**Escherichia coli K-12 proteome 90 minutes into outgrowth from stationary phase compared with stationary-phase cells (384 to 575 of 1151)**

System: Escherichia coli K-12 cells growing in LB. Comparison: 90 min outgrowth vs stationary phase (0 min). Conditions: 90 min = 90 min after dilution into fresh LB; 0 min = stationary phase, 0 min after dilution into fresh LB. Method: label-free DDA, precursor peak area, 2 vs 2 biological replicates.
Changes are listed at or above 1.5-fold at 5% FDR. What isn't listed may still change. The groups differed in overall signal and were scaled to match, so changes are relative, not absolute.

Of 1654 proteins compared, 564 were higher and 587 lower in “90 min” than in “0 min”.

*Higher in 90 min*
  dTDP-4-dehydrorhamnose reductase (rfbD) [P37760]; 5x, 2/2 agree
  Ribosomal protein L11 methyltransferase (prmA) [P0A8T1]; 5x, 2/2 agree
  RNA chaperone ProQ (proQ) [P45577]; 5x, 2/2 agree
  D-alanyl-D-alanine-carboxypeptidase/endopeptidase AmpH (ampH) [P0AD70]; 5x, 2/2 agree
  Probable transcriptional regulatory protein YebC (yebC) [P0A8A0]; 4.9x, 2/2 agree
  Iron-sulfur cluster assembly scaffold protein IscU (iscU) [P0ACD4]; 4.9x, 2/2 agree
  UDP-N-acetyl-D-mannosamine dehydrogenase (wecC) [P27829]; 4.9x, 2/2 agree
  HTH-type transcriptional repressor FabR (fabR) [P0ACU5]; 4.8x, 2/2 agree
  Dual-specificity RNA pseudouridine synthase RluF (rluF) [P32684]; 4.8x, 2/2 agree
  Vitamin B12 transporter BtuB (btuB) [P06129]; 4.8x, 2/2 agree
  Uncharacterized protein YaiL (yaiL) [P51024]; 4.8x, 2/2 agree
  Glutathione/L-cysteine transport system ATP-binding/permease protein CydD (cydD) [P29018]; 4.8x, 2/2 agree
  RNA polymerase-associated protein RapA (rapA) [P60240]; 4.8x, 2/2 agree
  tRNA N6-adenosine threonylcarbamoyltransferase (tsaD) [P05852]; 4.8x, 2/2 agree
  Large ribosomal subunit protein bL28 (rpmB) [P0A7M2]; 4.8x, 2/2 agree
  Ribosome maturation factor RimM (rimM) [P0A7X6]; 4.8x, 2/2 agree
  UDP-N-acetylmuramate--L-alanine ligase (murC) [P17952]; 4.7x, 2/2 agree
  Biosynthetic arginine decarboxylase (speA) [P21170]; 4.7x, 2/2 agree
  Ribosomal RNA small subunit methyltransferase E (rsmE) [P0AGL7]; 4.7x, 2/2 agree
  Uncharacterized Nudix hydrolase YfcD (yfcD) [P65556]; 4.7x, 2/2 agree
  Inner membrane protein YccF (yccF) [P0AB12]; 4.7x, 2/2 agree
  Uncharacterized protein YaiW (yaiW) [P77562]; 4.6x, 2/2 agree
  tRNA pseudouridine synthase B (truB) [P60340]; 4.6x, 2/2 agree
  tRNA (guanine-N(7)-)-methyltransferase (trmB) [P0A8I5]; 4.6x, 2/2 agree
  Glutaredoxin 1 (grxA) [P68688]; 4.6x, 2/2 agree
  tRNA (cytidine(34)-2'-O)-methyltransferase (trmL) [P0AGJ7]; 4.6x, 2/2 agree
  Large ribosomal subunit protein uL3 (rplC) [P60438]; 4.5x, 2/2 agree
  Putative gluconeogenesis factor (ybhK) [P75767]; 4.5x, 2/2 agree
  LPS-assembly lipoprotein LptE (lptE) [P0ADC1]; 4.5x, 2/2 agree
  Bifunctional ligase/repressor BirA (birA) [P06709]; 4.5x, 2/2 agree
  Corrinoid adenosyltransferase (btuR) [P0A9H5]; 4.5x, 2/2 agree
  ATP synthase subunit delta (atpH) [P0ABA4]; 4.4x, 2/2 agree
  Serine endoprotease DegS (degS) [P0AEE3]; 4.4x, 2/2 agree
  Transcription termination factor Rho (rho) [P0AG30]; 4.4x, 2/2 agree
  Amidophosphoribosyltransferase (purF) [P0AG16]; 4.3x, 2/2 agree
  UDP-N-acetylenolpyruvoylglucosamine reductase (murB) [P08373]; 4.3x, 2/2 agree
  Ribosomal large subunit pseudouridine synthase C (rluC) [P0AA39]; 4.3x, 2/2 agree
  Phospho-2-dehydro-3-deoxyheptonate aldolase, Tyr-sensitive (aroF) [P00888]; 4.3x, 2/2 agree
  Lipopolysaccharide 1,2-glucosyltransferase (waaJ) [P27129]; 4.3x, 2/2 agree
  UPF0125 protein RatB (ratB) [P52119]; 4.3x, 2/2 agree
  N-acetylmuramoyl-L-alanine amidase AmiC (amiC) [P63883]; 4.3x, 2/2 agree
  Cell shape-determining protein MreB (mreB) [P0A9X4]; 4.2x, 2/2 agree
  Large ribosomal subunit protein uL14 (rplN) [P0ADY3]; 4.2x, 2/2 agree
  Negative modulator of initiation of replication (seqA) [P0AFY8]; 4.2x, 2/2 agree
  Exodeoxyribonuclease 7 large subunit (xseA) [P04994]; 4.2x, 2/2 agree
  Large ribosomal subunit protein bL20 (rplT) [P0A7L3]; 4.2x, 2/2 agree
  Biotin carboxylase (accC) [P24182]; 4.2x, 2/2 agree
  DNA topoisomerase 4 subunit B (parE) [P20083]; 4.1x, 2/2 agree
  3-oxoacyl-[acyl-carrier-protein] reductase FabG (fabG) [P0AEK2]; 4.1x, 2/2 agree
  Uncharacterized protein YibL (yibL) [P0ADK8]; 4.1x, 2/2 agree
  Probable ABC transporter periplasmic-binding protein SapA (sapA) [Q47622]; 4.1x, 2/2 agree
  HTH-type transcriptional repressor NsrR (nsrR) [P0AF63]; 4.1x, 2/2 agree
  Transcriptional regulatory protein BaeR (baeR) [P69228]; 4x, 2/2 agree
  Ribosomal RNA small subunit methyltransferase H (rsmH) [P60390]; 4x, 2/2 agree
  Protein IscX (iscX) [P0C0L9]; 4x, 2/2 agree
  Ribosomal RNA large subunit methyltransferase J (rlmJ) [P37634]; 4x, 2/2 agree
  Enterobactin synthase component F (entF) [P11454]; 4x, 2/2 agree
  Large ribosomal subunit protein bL9 (rplI) [P0A7R1]; 3.9x, 2/2 agree
  tRNA-dihydrouridine(20/20a) synthase (dusA) [P32695]; 3.9x, 2/2 agree
  Octaprenyl diphosphate synthase (ispB) [P0AD57]; 3.9x, 2/2 agree
  Elongation factor 4 (lepA) [P60785]; 3.9x, 2/2 agree
  Intermembrane transport protein PqiB (pqiB) [P43671]; 3.9x, 2/2 agree
  Small ribosomal subunit protein uS10 (rpsJ) [P0A7R5]; 3.9x, 2/2 agree
  tRNA (guanine-N(1)-)-methyltransferase (trmD) [P0A873]; 3.9x, 2/2 agree
  Large ribosomal subunit protein uL10 (rplJ) [P0A7J3]; 3.9x, 2/2 agree
  GTPase Der (der) [P0A6P5]; 3.9x, 2/2 agree
  2,3-bisphosphoglycerate-independent phosphoglycerate mutase (gpmI) [P37689]; 3.9x, 2/2 agree
  tRNA 2-selenouridine synthase (selU) [P33667]; 3.9x, 2/2 agree
  Holliday junction branch migration complex subunit RuvB (ruvB) [P0A812]; 3.8x, 2/2 agree
  2,3-dihydro-2,3-dihydroxybenzoate dehydrogenase (entA) [P15047]; 3.8x, 2/2 agree
  Small ribosomal subunit protein uS7 (rpsG) [P02359]; 3.8x, 2/2 agree
  Uncharacterized protein YjjU (yjjU) [P39407]; 3.8x, 2/2 agree
  Cyclic pyranopterin monophosphate synthase (moaC) [P0A738]; 3.8x, 2/2 agree
  Queuine tRNA-ribosyltransferase (tgt) [P0A847]; 3.8x, 2/2 agree
  Ribosomal RNA small subunit methyltransferase G (rsmG) [P0A6U5]; 3.7x, 2/2 agree
  Transcriptional regulator MntR (mntR) [P0A9F1]; 3.7x, 2/2 agree
  Phosphoribosylamine--glycine ligase (purD) [P15640]; 3.7x, 2/2 agree
  Small ribosomal subunit protein uS9 (rpsI) [P0A7X3]; 3.7x, 2/2 agree
  Putative lipoprotein AcfD homolog (yghJ) [P0CK95]; 3.7x, 2/2 agree
  Chorismate pyruvate-lyase (ubiC) [P26602]; 3.7x, 2/2 agree
  Large ribosomal subunit protein uL16 (rplP) [P0ADY7]; 3.6x, 2/2 agree
  Cell division protein DamX (damX) [P11557]; 3.6x, 2/2 agree
  dTTP/UTP pyrophosphatase (yhdE) [P25536]; 3.6x, 2/2 agree
  Cys-tRNA(Pro)/Cys-tRNA(Cys) deacylase YbaK (ybaK) [P0AAR3]; 3.6x, 2/2 agree
  Multifunctional CCA protein (cca) [P06961]; 3.6x, 2/2 agree
  Ribonucleoside-diphosphate reductase 1 subunit alpha (nrdA) [P00452]; 3.6x, 2/2 agree
  Large ribosomal subunit protein uL2 (rplB) [P60422]; 3.6x, 2/2 agree
  Peptide deformylase (def) [P0A6K3]; 3.6x, 2/2 agree
  Inducible lysine decarboxylase (cadA) [P0A9H3]; 3.6x, 2/2 agree
  Flagellar basal-body rod protein FlgF (flgF) [P75938]; 3.6x, 2/2 agree
  GMP synthase [glutamine-hydrolyzing] (guaA) [P04079]; 3.5x, 2/2 agree
  Ribonuclease P protein component (rnpA) [P0A7Y8]; 3.5x, 2/2 agree
  Sulfur carrier protein FdhD (fdhD) [P32177]; 3.5x, 2/2 agree
  CTP synthase (pyrG) [P0A7E5]; 3.5x, 2/2 agree
  3-phosphoshikimate 1-carboxyvinyltransferase (aroA) [P0A6D3]; 3.5x, 2/2 agree
  Endo-type membrane-bound lytic murein transglycosylase A (emtA) [P0C960]; 3.5x, 2/2 agree

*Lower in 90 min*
  Bacterial non-heme ferritin (ftnA) [P0A998]; 4.9x, 2/2 agree
  GTP cyclohydrolase-2 (ribA) [P0A7I7]; 4.9x, 2/2 agree
  Isocitrate lyase (aceA) [P0A9G6]; 4.9x, 2/2 agree
  Protein tas (tas) [P0A9T4]; 4.9x, 2/2 agree
  Thiosulfate-binding protein (cysP) [P16700]; 4.8x, 2/2 agree
  PTS system mannose-specific EIID component (manZ) [P69805]; 4.8x, 2/2 agree
  Probable DNA endonuclease SmrA (smrA) [P76053]; 4.8x, 2/2 agree
  Exodeoxyribonuclease III (xthA) [P09030]; 4.8x, 2/2 agree
  Catalase-peroxidase (katG) [P13029]; 4.8x, 2/2 agree
  Quinone reductase (chrR) [P0AGE6]; 4.8x, 2/2 agree
  3-hydroxy-5-phosphonooxypentane-2,4-dione thiolase (lsrF) [P76143]; 4.8x, 2/2 agree
  Lipopolysaccharide export system ATP-binding protein LptB (lptB) [P0A9V1]; 4.8x, 2/2 agree
  Superoxide dismutase [Fe] (sodB) [P0AGD3]; 4.6x, 2/2 agree
  Uncharacterized N-acetyltransferase YhbS (yhbS) [P63417]; 4.6x, 2/2 agree
  Malate synthase A (aceB) [P08997]; 4.6x, 2/2 agree
  Protein YcgL (ycgL) [P0AB43]; 4.6x, 2/2 agree
  Aerobic respiration control protein ArcA (arcA) [P0A9Q1]; 4.6x, 2/2 agree
  Transaldolase A (talA) [P0A867]; 4.6x, 2/2 agree
  Stringent starvation protein A (sspA) [P0ACA3]; 4.6x, 2/2 agree
  Aerobic respiration control sensor protein ArcB (arcB) [P0AEC3]; 4.5x, 2/2 agree
  4-aminobutyrate aminotransferase GabT (gabT) [P22256]; 4.5x, 2/2 agree
  Protein/nucleic acid deglycase 1 (hchA) [P31658]; 4.5x, 2/2 agree
  Glutamate decarboxylase beta (gadB) [P69910]; 4.5x, 2/2 agree
  Maltoporin (lamB) [P02943]; 4.5x, 2/2 agree
  2-oxoglutarate dehydrogenase E1 component (sucA) [P0AFG3]; 4.5x, 2/2 agree
  Trehalose-6-phosphate phosphatase (otsB) [P31678]; 4.5x, 2/2 agree
  Inner membrane protein YbbJ (ybbJ) [P0AAS3]; 4.5x, 2/2 agree
  PFL-like enzyme TdcE (tdcE) [P42632]; 4.5x, 2/2 agree
  Anaerobic glycerol-3-phosphate dehydrogenase subunit B (glpB) [P13033]; 4.4x, 2/2 agree
  Acetyltransferase YpeA (ypeA) [P76539]; 4.4x, 2/2 agree
  Peroxiredoxin OsmC (osmC) [P0C0L2]; 4.4x, 2/2 agree
  Membrane-bound lytic murein transglycosylase D (mltD) [P0AEZ7]; 4.4x, 2/2 agree
  N-acetylmannosamine kinase (nanK) [P45425]; 4.4x, 2/2 agree
  Phosphoenolpyruvate synthase (ppsA) [P23538]; 4.4x, 2/2 agree
  NADH-quinone oxidoreductase subunit F (nuoF) [P31979]; 4.4x, 2/2 agree
  Glycerophosphodiester phosphodiesterase, periplasmic (glpQ) [P09394]; 4.4x, 2/2 agree
  Large ribosomal subunit protein bL32 (rpmF) [P0A7N4]; 4.4x, 2/2 agree
  DNA-binding transcriptional regulator NtrC (glnG) [P0AFB8]; 4.4x, 2/2 agree
  Quinone oxidoreductase 1 (qorA) [P28304]; 4.4x, 2/2 agree
  Glycerol-3-phosphate acyltransferase (plsB) [P0A7A7]; 4.3x, 2/2 agree
  Glycerol-3-phosphate transporter (glpT) [P08194]; 4.3x, 2/2 agree
  Endonuclease V (nfi) [P68739]; 4.3x, 2/2 agree
  Uridine phosphorylase (udp) [P12758]; 4.3x, 2/2 agree
  Polyphosphate kinase (ppk) [P0A7B1]; 4.3x, 2/2 agree
  Regulator of sigma D (rsd) [P0AFX4]; 4.3x, 2/2 agree
  Glutarate 2-hydroxylase (glaH) [P76621]; 4.3x, 2/2 agree
  Glutathione-binding protein GsiB (gsiB) [P75797]; 4.3x, 2/2 agree
  Toxin-antitoxin biofilm protein TabA (tabA) [P0AF96]; 4.3x, 2/2 agree
  Glutaminase 1 (glsA1) [P77454]; 4.2x, 2/2 agree
  Putative N-acetylmannosamine-6-phosphate 2-epimerase (nanE) [P0A761]; 4.2x, 2/2 agree
  Protein QmcA (qmcA) [P0AA53]; 4.2x, 2/2 agree
  Putative dimethyl sulfoxide reductase chain YnfE (ynfE) [P77374]; 4.2x, 2/2 agree
  Uncharacterized protein YdeI (ydeI) [P31130]; 4.2x, 2/2 agree
  Protein YdcF (ydcF) [P34209]; 4.2x, 2/2 agree
  Dimethyl sulfoxide reductase DmsA (dmsA) [P18775]; 4.2x, 2/2 agree
  Pyruvate dehydrogenase [ubiquinone] (poxB) [P07003]; 4.1x, 2/2 agree
  Uncharacterized protein YdcH (ydcH) [P0ACW6]; 4.1x, 2/2 agree
  Phytase AppA (appA) [P07102]; 4.1x, 2/2 agree
  Homoserine kinase (thrB) [P00547]; 4.1x, 2/2 agree
  Probable D,D-dipeptide-binding periplasmic protein DdpA (ddpA) [P76128]; 4.1x, 2/2 agree
  Lipid A biosynthesis lauroyltransferase (lpxL) [P0ACV0]; 4.1x, 2/2 agree
  Pyrroline-5-carboxylate reductase (proC) [P0A9L8]; 4.1x, 2/2 agree
  NADPH-dependent curcumin reductase (curA) [P76113]; 4.1x, 2/2 agree
  Uncharacterized protein YcbJ (ycbJ) [P0AB03]; 4.1x, 2/2 agree
  SsrA-binding protein (smpB) [P0A832]; 4.1x, 2/2 agree
  Aerobic C4-dicarboxylate transport protein (dctA) [P0A830]; 4.1x, 2/2 agree
  UPF0381 protein YiiS (yiiS) [P32162]; 4.1x, 2/2 agree
  Triosephosphate isomerase (tpiA) [P0A858]; 4x, 2/2 agree
  Small ribosomal subunit protein bS16 (rpsP) [P0A7T3]; 4x, 2/2 agree
  Glutamine transport ATP-binding protein GlnQ (glnQ) [P10346]; 4x, 2/2 agree
  Lysine/arginine/ornithine-binding periplasmic protein (argT) [P09551]; 4x, 2/2 agree
  Protein YgiW (ygiW) [P0ADU5]; 4x, 2/2 agree
  Bifunctional protein PutA (putA) [P09546]; 4x, 2/2 agree
  Protein GnsA (gnsA) [P0AC92]; 4x, 2/2 agree
  Glycogen synthase (glgA) [P0A6U8]; 3.9x, 2/2 agree
  3-ketoacyl-CoA thiolase FadA (fadA) [P21151]; 3.9x, 2/2 agree
  Periplasmic oligopeptide-binding protein OppA (oppA) [P23843]; 3.9x, 2/2 agree
  D-alanine--D-alanine ligase B (ddlB) [P07862]; 3.9x, 2/2 agree
  Fumarate reductase subunit C (frdC) [P0A8Q0]; 3.9x, 2/2 agree
  Acetylornithine deacetylase (argE) [P23908]; 3.9x, 2/2 agree
  Imidazole glycerol phosphate synthase subunit HisH (hisH) [P60595]; 3.9x, 2/2 agree
  Maltose/maltodextrin-binding periplasmic protein (malE) [P0AEX9]; 3.9x, 2/2 agree
  Peptidyl-prolyl cis-trans isomerase B (ppiB) [P23869]; 3.9x, 2/2 agree
  Thiosulfate sulfurtransferase PspE (pspE) [P23857]; 3.9x, 2/2 agree
  ATP phosphoribosyltransferase (hisG) [P60757]; 3.9x, 2/2 agree
  Cysteine synthase A (cysK) [P0ABK5]; 3.9x, 2/2 agree
  Succinate-semialdehyde dehydrogenase [NADP(+)] GabD (gabD) [P25526]; 3.9x, 2/2 agree
  Succinate--CoA ligase [ADP-forming] subunit alpha (sucD) [P0AGE9]; 3.8x, 2/2 agree
  Lactaldehyde dehydrogenase (aldA) [P25553]; 3.8x, 2/2 agree
  Cold shock-like protein CspD (cspD) [P0A968]; 3.8x, 2/2 agree
  Periplasmic chaperone Spy (spy) [P77754]; 3.8x, 2/2 agree
  Trehalose-6-phosphate synthase (otsA) [P31677]; 3.8x, 2/2 agree
  Anaerobic glycerol-3-phosphate dehydrogenase subunit A (glpA) [P0A9C0]; 3.8x, 2/2 agree
  Peptidoglycan-associated lipoprotein (pal) [P0A912]; 3.7x, 2/2 agree
  Methyl-accepting chemotaxis protein III (trg) [P05704]; 3.7x, 2/2 agree
  N(4)-acetylcytidine amidohydrolase (yqfB) [P67603]; 3.7x, 2/2 agree